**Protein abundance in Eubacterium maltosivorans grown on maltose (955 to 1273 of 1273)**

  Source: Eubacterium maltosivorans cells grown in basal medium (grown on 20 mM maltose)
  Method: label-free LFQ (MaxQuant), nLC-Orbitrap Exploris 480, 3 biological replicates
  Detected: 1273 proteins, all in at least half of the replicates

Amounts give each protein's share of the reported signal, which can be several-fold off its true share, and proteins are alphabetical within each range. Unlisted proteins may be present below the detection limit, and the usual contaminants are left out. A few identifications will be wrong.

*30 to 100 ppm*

| gene or accession | protein |
| --- | --- |
| QCT69799.1 | aldo/keto reductase |
| QCT69801.1 | DeoR/GlpR transcriptional regulator |
| QCT69806.1 | DUF3786 domain-containing protein |
| QCT69836.1 | proton-conducting membrane transporter |
| QCT69850.1 | PHP domain-containing protein |
| QCT69855.1 | MOSC domain-containing protein |
| QCT69914.1 | PAS domain S-box protein |
| QCT69929.1 | MarR family transcriptional regulator |
| QCT69985.1 | DeoR/GlpR transcriptional regulator |
| QCT70014.1 | DNA-binding response regulator |
| QCT70144.1 | hypothetical protein CPZ25_002060 |
| QCT70167.1 | GntR family transcriptional regulator |
| QCT70360.1 | carbon-nitrogen hydrolase family protein |
| QCT70365.1 | Na+/H+ antiporter NhaC family protein |
| QCT70373.1 | DUF2344 domain-containing protein |
| QCT70392.1 | acetylglutamate kinase |
| QCT70402.1 | cytochrome C551 |
| QCT70420.1 | RNA methyltransferase |
| QCT70421.1 | TrkA family potassium uptake protein |
| QCT70472.1 | biotin synthase BioB |
| QCT70476.1 | GNAT family N-acetyltransferase |
| QCT70626.1 | diaminopropionate ammonia-lyase |
| QCT70634.1 | BCR family protein |
| QCT70658.1 | bifunctional riboflavin kinase/FAD synthetase |
| QCT70660.1 | bifunctional oligoribonuclease/PAP phosphatase NrnA |
| QCT70672.1 | ATP-dependent protease subunit HslV |
| QCT70684.1 | hypothetical protein CPZ25_004855 |
| QCT70689.1 | NUDIX hydrolase |
| QCT70695.1 | cell division protein FtsQ |
| QCT70725.1 | DegT/DnrJ/EryC1/StrS family aminotransferase |
| QCT70786.1 | RnfABCDGE type electron transport complex subunit B |
| QCT70790.1 | RnfABCDGE type electron transport complex subunit D |
| QCT70814.1 | MogA/MoaB family molybdenum cofactor biosynthesis protein |
| QCT70857.1 | XRE family transcriptional regulator |
| QCT70906.1 | citramalate synthase |
| QCT70961.1 | ATP-binding protein |
| QCT70971.1 | PhoH family protein |
| QCT70992.1 | hypothetical protein CPZ25_006505 |
| QCT71010.1 | acetolactate synthase small subunit |
| QCT71018.1 | Asp23/Gls24 family envelope stress response protein |
| QCT71024.1 | 16S rRNA (cytosine(967)-C(5))-methyltransferase RsmB |
| QCT71027.1 | peptide deformylase |
| QCT71047.1 | bifunctional hydroxymethylpyrimidine kinase/phosphomethylpyrimidine kinase |
| QCT71077.1 | hypothetical protein CPZ25_006970 |
| QCT71136.1 | 2-amino-4-hydroxy-6-hydroxymethyldihydropteridine diphosphokinase |
| QCT71172.1 | polysaccharide deacetylase |
| QCT71183.1 | DNA-binding transcriptional regulator |
| QCT71184.1 | N-acetyltransferase |
| QCT71225.1 | tRNA 2-thiocytidine biosynthesis protein TtcA |
| QCT71246.1 | DUF1667 domain-containing protein |
| QCT71266.1 | hypothetical protein CPZ25_007965 |
| QCT71322.1 | 5-(carboxyamino)imidazole ribonucleotide mutase |
| QCT71402.1 | hypothetical protein CPZ25_008680 |
| QCT71438.1 | hypothetical protein CPZ25_008875 |
| QCT71482.1 | hypothetical protein CPZ25_009120 |
| QCT71491.1 | RNA-binding S4 domain-containing protein |
| QCT71501.1 | pur operon repressor |
| QCT71507.1 | hypothetical protein CPZ25_009275 |
| QCT71509.1 | hypothetical protein CPZ25_009285 |
| QCT71574.1 | HAD family phosphatase |
| QCT71709.1 | energy-coupling factor transporter ATPase |
| QCT71717.1 | type I methionyl aminopeptidase |
| QCT71770.1 | flavoprotein |
| QCT71836.1 | GGDEF domain-containing protein |
| QCT71850.1 | GntR family transcriptional regulator |
| QCT71925.1 | serine protease |
| QCT71947.1 | hypothetical protein CPZ25_011605 |
| QCT72010.1 | transcriptional regulator |
| QCT72081.1 | A/G-specific adenine glycosylase |
| QCT72107.1 | GIY-YIG nuclease family protein |
| QCT72127.1 | aspartate ammonia-lyase |
| QCT72151.1 | hypothetical protein CPZ25_012735 |
| QCT72158.1 | copper-translocating P-type ATPase |
| QCT72179.1 | hypothetical protein CPZ25_012885 |
| QCT72191.1 | ABC transporter substrate-binding protein |
| QCT72225.1 | replicative DNA helicase |
| QCT72242.1 | ParA family protein |
| QCT72275.1 | PAS domain S-box protein |
| QCT72360.1 | hypothetical protein CPZ25_013815 |
| QCT72474.1 | alpha/beta hydrolase |
| QCT72483.1 | Ppx/GppA family phosphatase |
| QCT72484.1 | alpha/beta hydrolase |
| QCT72550.1 | AarF/ABC1/UbiB kinase family protein |
| QCT72598.1 | DegV family protein |
| QCT72613.1 | antibiotic acetyltransferase |
| QCT72615.1 | ABC transporter ATP-binding protein |
| QCT72622.1 | gamma carbonic anhydrase family protein |
| QCT72623.1 | YbjQ family protein |
| QCT72625.1 | hypothetical protein CPZ25_015240 |
| QCT72788.1 | DEAD/DEAH box helicase |
| QCT72849.1 | alpha/beta hydrolase |
| QCT72865.1 | chorismate mutase |
| QCT72869.1 | hypothetical protein CPZ25_016580 |
| QCT72875.1 | hypothetical protein CPZ25_016610 |
| QCT72916.1 | precorrin-3B C(17)-methyltransferase |
| QCT72964.1 | glycerol kinase |
| QCT73061.1 | Asp-tRNA(Asn)/Glu-tRNA(Gln) amidotransferase subunit GatC |
| QCT73072.1 | ABC transporter |
| QCT73079.1 | TetR/AcrR family transcriptional regulator |
| QCT73106.1 | MerR family transcriptional regulator |
| QCT73129.1 | redox-sensing transcriptional repressor Rex |
| QCT73170.1 | GTP pyrophosphokinase family protein |
| QCT73174.1 | DUF2156 domain-containing protein |
| QCT73215.1 | Holliday junction branch migration DNA helicase RuvB |
| QCT73237.1 | hypothetical protein CPZ25_018595 |
| QCT73246.1 | HPr(Ser) kinase/phosphatase |
| QCT73247.1 | phosphatase |
| QCT73250.1 | peptidase T |
| QCT73263.1 | hypothetical protein CPZ25_018735 |
| QCT73266.1 | NAD(P)-dependent oxidoreductase |
| QCT73335.1 | adenine phosphoribosyltransferase |
| QCT73371.1 | polyprenyl synthetase family protein |
| QCT73381.1 | BMP family ABC transporter substrate-binding protein |
| QCT73388.1 | ABC transporter ATP-binding protein |
| QCT73417.1 | thioredoxin-dependent thiol peroxidase |
| QCT73418.1 | MarR family transcriptional regulator |
| QCT73428.1 | cupin domain-containing protein |
| QCT73547.1 | carbohydrate kinase |
| QCT73565.1 | ACT domain-containing protein |
| QCT73577.1 | YjzC family protein |
| QCT73584.1 | 1-deoxy-D-xylulose-5-phosphate reductoisomerase |
| QCT73615.1 | replication-associated recombination protein A |
| QCT73638.1 | KR domain-containing protein |
| QCT73640.1 | hypothetical protein CPZ25_010390 |
| QCT73661.1 | TetR/AcrR family transcriptional regulator |
| QCT73687.1 | acetolactate synthase |

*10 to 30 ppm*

| gene or accession | description |
| --- | --- |
| QCT69774.1 | alpha-amylase |
| QCT69775.1 | hypothetical protein CPZ25_000140 |
| QCT69790.1 | ATP-binding protein |
| QCT69830.1 | dTDP-4-amino-4,6-dideoxygalactose transaminase |
| QCT69832.1 | glycosyltransferase |
| QCT69847.1 | sugar-binding transcriptional regulator |
| QCT69861.1 | PadR family transcriptional regulator |
| QCT69904.1 | hypothetical protein CPZ25_000805 |
| QCT69931.1 | DeoR/GlpR transcriptional regulator |
| QCT69965.1 | sensor histidine kinase KdpD |
| QCT69966.1 | DNA-binding response regulator |
| QCT69970.1 | isoprenyl transferase |
| QCT69973.1 | flavodoxin-dependent (E)-4-hydroxy-3-methylbut-2-enyl-diphosphate synthase |
| QCT69974.1 | PolC-type DNA polymerase III |
| QCT69976.1 | cyclase family protein |
| QCT69977.1 | FadR family transcriptional regulator |
| QCT69983.1 | glycerol dehydrogenase |
| QCT69988.1 | xylulose kinase |
| QCT70044.1 | anthranilate synthase component I |
| QCT70097.1 | iron(III) dicitrate-binding protein |
| QCT70146.1 | oligopeptide transporter, OPT family |
| QCT70169.1 | xylulokinase |
| QCT70170.1 | YbaK/EbsC family protein |
| QCT70178.1 | FadR family transcriptional regulator |
| QCT70190.1 | glycosyltransferase family 1 protein |
| QCT70265.1 | DUF4445 domain-containing protein |
| QCT70281.1 | AmmeMemoRadiSam system protein A |
| QCT70289.1 | SAM-dependent methyltransferase |
| QCT70340.1 | methylated-DNA--[protein]-cysteine S-methyltransferase |
| QCT70357.1 | YjbQ family protein |
| QCT70358.1 | helix-turn-helix domain-containing protein |
| QCT70370.1 | hypothetical protein CPZ25_003230 |
| QCT70451.1 | flavodoxin family protein |
| QCT70459.1 | hypothetical protein CPZ25_003690 |
| QCT70470.1 | calcium-translocating P-type ATPase, PMCA-type |
| QCT70488.1 | KR domain-containing protein |
| QCT70522.1 | RidA family protein |
| QCT70549.1 | molybdopterin-guanine dinucleotide biosynthesis protein |
| QCT70563.1 | acyl-CoA thioester hydrolase |
| QCT70642.1 | hypothetical protein CPZ25_004645 |
| QCT70681.1 | NAD(P)/FAD-dependent oxidoreductase |
| QCT70685.1 | SMC-Scp complex subunit ScpB |
| QCT70704.1 | ACT domain-containing protein |
| QCT70739.1 | ABC transporter ATP-binding protein |
| QCT70740.1 | ABC transporter ATP-binding protein |
| QCT70766.1 | hypothetical protein CPZ25_005290 |
| QCT70782.1 | hypothetical protein CPZ25_005380 |
| QCT70785.1 | ABC transporter ATP-binding protein |
| QCT70799.1 | Trk system potassium transporter TrkA |
| QCT70800.1 | peptide-methionine (S)-S-oxide reductase |
| QCT70801.1 | tRNA (adenosine(37)-N6)-dimethylallyltransferase MiaA |
| QCT70858.1 | DUF4041 domain-containing protein |
| QCT70872.1 | DegT/DnrJ/EryC1/StrS family aminotransferase |
| QCT70873.1 | nucleotide sugar dehydrogenase |
| QCT70917.1 | flavodoxin |
| QCT70986.1 | ABC transporter ATP-binding protein |
| QCT70987.1 | glycine/betaine ABC transporter substrate-binding protein |
| QCT71022.1 | Stp1/IreP family PP2C-type Ser/Thr phosphatase |
| QCT71060.1 | XRE family transcriptional regulator |
| QCT71069.1 | phage holin |
| QCT71078.1 | Txe/YoeB family addiction module toxin |
| QCT71098.1 | FAD-dependent thymidylate synthase |
| QCT71149.1 | theronine dehydrogenase |
| QCT71196.1 | nucleotide sugar dehydrogenase |
| QCT71198.1 | polysaccharide pyruvyl transferase family protein |
| QCT71219.1 | ABC transporter permease |
| QCT71243.1 | glycerol-3-phosphate responsive antiterminator |
| QCT71253.1 | hypothetical protein CPZ25_007900 |
| QCT71258.1 | ACT domain-containing protein |
| QCT71291.1 | hypothetical protein CPZ25_008095 |
| QCT71305.1 | TIGR00282 family metallophosphoesterase |
| QCT71328.1 | SDR family NAD(P)-dependent oxidoreductase |
| QCT71352.1 | KR domain-containing protein |
| QCT71356.1 | RNase adapter RapZ |
| QCT71357.1 | PHP domain-containing protein |
| QCT71387.1 | hypothetical protein CPZ25_008605 |
| QCT71393.1 | 2-C-methyl-D-erythritol 4-phosphate cytidylyltransferase |
| QCT71410.1 | radical SAM protein |
| QCT71420.1 | transcriptional regulator |
| QCT71424.1 | glycerol kinase |
| QCT71440.1 | hypothetical protein CPZ25_008885 |
| QCT71443.1 | U32 family peptidase |
| QCT71460.1 | sensor histidine kinase |
| QCT71485.1 | type III pantothenate kinase |
| QCT71496.1 | transcription-repair coupling factor |
| QCT71572.1 | glycosyltransferase |
| QCT71612.1 | alpha-glycosidase |
| QCT71667.1 | flavoprotein |
| QCT71679.1 | ABC transporter ATP-binding protein |
| QCT71697.1 | 2-isopropylmalate synthase |
| QCT71708.1 | energy-coupling factor transporter transmembrane protein EcfT |
| QCT71715.1 | 50S ribosomal protein L36 |
| QCT71755.1 | HAD family phosphatase |
| QCT71761.1 | hypothetical protein CPZ25_010625 |
| QCT71765.1 | ParA family protein |
| QCT71905.1 | sorbitol dehydrogenase |
| QCT71965.1 | XRE family transcriptional regulator |
| QCT71995.1 | bacteriocin |
| QCT71997.1 | UPF0182 family protein |
| QCT72015.1 | PAS domain S-box protein |
| QCT72017.1 | ATP phosphoribosyltransferase |
| QCT72021.1 | imidazole glycerol phosphate synthase subunit HisH |
| QCT72073.1 | Glu/Leu/Phe/Val dehydrogenase |
| QCT72089.1 | phenylacetate--CoA ligase family protein |
| QCT72094.1 | hypothetical protein CPZ25_012430 |
| QCT72097.1 | ABC transporter ATP-binding protein |
| QCT72183.1 | restriction endonuclease subunit S |
| QCT72218.1 | thioredoxin |
| QCT72276.1 | methylthioribose kinase MtnK1 |
| QCT72280.1 | sulfurtransferase TusA family protein |
| QCT72329.1 | histidine kinase |
| QCT72369.1 | hypothetical protein CPZ25_013860 |
| QCT72387.1 | cysteine synthase A |
| QCT72395.1 | type I-B CRISPR-associated protein Cas5 |
| QCT72402.1 | hypothetical protein CPZ25_014030 |
| QCT72403.1 | DnaD domain protein |
| QCT72416.1 | sugar-binding transcriptional regulator |
| QCT72432.1 | succinylglutamate desuccinylase |
| QCT72448.1 | FAD-binding protein |
| QCT72451.1 | DegV family protein |
| QCT72471.1 | alpha-amylase |
| QCT72473.1 | deoxyribonuclease IV |
| QCT72487.1 | glycosyltransferase |
| QCT72494.1 | PAS domain-containing protein |
| QCT72500.1 | amino acid ABC transporter ATP-binding protein |
| QCT72509.1 | hypothetical protein CPZ25_014620 |
| QCT72511.1 | hypothetical protein CPZ25_014630 |
| QCT72519.1 | anti-sigma factor antagonist |
| QCT72521.1 | phenylacetate--CoA ligase family protein |
| QCT72575.1 | GntR family transcriptional regulator |
| QCT72606.1 | exodeoxyribonuclease III |
| QCT72607.1 | carbohydrate kinase |
| QCT72682.1 | transposase |
| QCT72685.1 | hypothetical protein CPZ25_015560 |
| QCT72747.1 | thioredoxin-disulfide reductase |
| QCT72833.1 | RNA polymerase sigma-54 factor |
| QCT72841.1 | serine hydrolase |
| QCT72843.1 | hypothetical protein CPZ25_016445 |
| QCT72876.1 | ABC transporter ATP-binding protein |
| QCT72904.1 | phenylacetate--CoA ligase family protein |
| QCT72908.1 | glutamyl-tRNA reductase |
| QCT72913.1 | sirohydrochlorin cobaltochelatase |
| QCT72918.1 | cobyric acid synthase |
| QCT72944.1 | xanthine phosphoribosyltransferase |
| QCT72995.1 | HD domain-containing protein |
| QCT72997.1 | FAD/NAD(P)-binding oxidoreductase |
| QCT73000.1 | FAD-binding oxidoreductase |
| QCT73003.1 | FAD-binding oxidoreductase |
| QCT73032.1 | methylthioribose kinase |
| QCT73054.1 | dephospho-CoA kinase |
| QCT73092.1 | hypothetical protein CPZ25_017835 |
| QCT73130.1 | GGDEF domain-containing protein |
| QCT73136.1 | hypothetical protein CPZ25_018055 |
| QCT73213.1 | DNA repair protein RadA |
| QCT73243.1 | hypothetical protein CPZ25_018625 |
| QCT73245.1 | excinuclease ABC subunit UvrC |
| QCT73254.1 | DUF3786 domain-containing protein |
| QCT73264.1 | D-alanyl-D-alanine carboxypeptidase family protein |
| QCT73316.1 | YhgE/Pip domain-containing protein |
| QCT73369.1 | exodeoxyribonuclease VII large subunit |
| QCT73442.1 | sensor histidine kinase |
| QCT73539.1 | ribosome biogenesis GTPase YlqF |
| QCT73550.1 | FAD-dependent oxidoreductase |
| QCT73568.1 | 4-hydroxy-tetrahydrodipicolinate reductase |
| QCT73598.1 | selenide, water dikinase SelD |
| QCT73599.1 | rRNA pseudouridine synthase |
| QCT73600.1 | transcriptional regulator MraZ |
| QCT73625.1 | polysaccharide biosynthesis protein |
| QCT73664.1 | CRISPR-associated endoribonuclease Cas6 |
| QCT73681.1 | N-acetyltransferase |

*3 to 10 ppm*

| gene or accession | protein name |
| --- | --- |
| QCT70078.1 | TraB family protein |
| QCT70082.1 | histidinol-phosphatase |
| QCT70191.1 | glycosyltransferase family 1 protein |
| QCT70212.1 | ATP-binding protein |
| QCT70604.1 |  |
| QCT70726.1 | UDP-3-O-(3-hydroxymyristoyl)glucosamine N-acyltransferase |
| QCT70965.1 | TetR/AcrR family transcriptional regulator |
| QCT71447.1 | DNA/RNA nuclease SfsA |
| QCT71454.1 | AI-2E family transporter |
| QCT71657.1 | transaldolase |
| QCT71754.1 | 4-(cytidine 5-diphospho)-2-C-methyl-D-erythritol kinase |
| QCT72012.1 | 16S rRNA (adenine(1518)-N(6)/adenine(1519)-N(6))-dimethyltransferase RsmA |
| QCT72063.1 | TetR/AcrR family transcriptional regulator |
| QCT72092.1 | ABC transporter ATP-binding protein |
| QCT72173.1 | class II fructose-bisphosphate aldolase |
| QCT72261.1 | bifunctional diguanylate cyclase/phosphodiesterase |
| QCT72490.1 | transcriptional regulator |
| QCT72532.1 | hypothetical protein CPZ25_014740 |
| QCT72596.1 | ABC transporter ATP-binding protein |
| QCT73310.1 | heat-inducible transcription repressor HrcA |
| QCT73317.1 | MarR family transcriptional regulator |
| QCT73482.1 | class I SAM-dependent methyltransferase |

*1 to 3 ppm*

| id | protein name |
| --- | --- |
| QCT71851.1 | hypothetical protein CPZ25_011095 |